# vha-6 (V-type proton ATPase 116 kDa subunit a 3), Caenorhabditis elegans

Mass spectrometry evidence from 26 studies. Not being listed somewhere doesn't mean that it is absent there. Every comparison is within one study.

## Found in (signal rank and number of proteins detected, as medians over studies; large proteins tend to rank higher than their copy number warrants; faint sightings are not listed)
  intestine: no. 140 of 2100 (1 study)
  young adult: no. 410 of 4900 (3 studies, 360 to 490)
  gravid adult: no. 590 of 3400 (1 study)
  whole body: no. 780 of 5100 (5 studies, 520 to 1900)
  L4 larva: no. 760 of 3800 (2 studies, 600 to 920)
  whole animal: no. 940 of 4700 (4 studies, 550 to 1800)
  whole organism: no. 910 of 4100 (6 studies, 470 to 1800)
  adult worm: no. 1100 of 2100 (1 study)

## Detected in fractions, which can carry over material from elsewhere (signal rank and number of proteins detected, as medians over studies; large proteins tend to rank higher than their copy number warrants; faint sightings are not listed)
  whole animal, insoluble fraction: no. 310 of 3900 (1 study)
  whole animal, polysomes: no. 590 of 2900 (1 study)
  L4 larva, mitochondria: no. 1400 of 5900 (1 study)

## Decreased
  adult day 10 vs adult day 1, in single whole adult Caenorhabditis elegans worms: 1.5x (n=10)
  adult day 10 vs adult day 5, in single whole adult Caenorhabditis elegans worms: 2.3x (n=10)
  UV-B (60 mJ/cm2, 6 h) vs mock treatment, in whole L1 larvae of Caenorhabditis elegans (wild type N2): 1.6x (n=5)
  ufd-3 mutant vs wild type, in whole Caenorhabditis elegans worms: 1.6x (n=3)
  day 15 vs day 1 of adulthood, wild type, in whole adult C. elegans worms: 1.5x (n=4)
  daf-2(e1370) vs wild type, both at day 15 of adulthood, in whole adult C. elegans worms: 2x (n=4)

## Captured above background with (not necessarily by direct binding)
  TurboID::PRG-1 pull-down vs TurboID::PIE-1 3'UTR control, in TurboID proximity-labelling pull-downs from adult Caenorhabditis elegans: 3x (n=3)
  SUTU-7::TurboID pull-down vs rab-3 promoter TurboID control pull-down, in streptavidin pull-downs from whole-worm lysates of Caenorhabditis elegans: 8.7x (n=3)

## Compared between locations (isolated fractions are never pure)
  gonad vs intestine, single-worm tissue, in Caenorhabditis elegans: quantified only in intestine, 1 worm (n=6)
  gonad vs intestine, tissue pooled from five worms, in Caenorhabditis elegans: quantified only in intestine, 5 worms (n=4)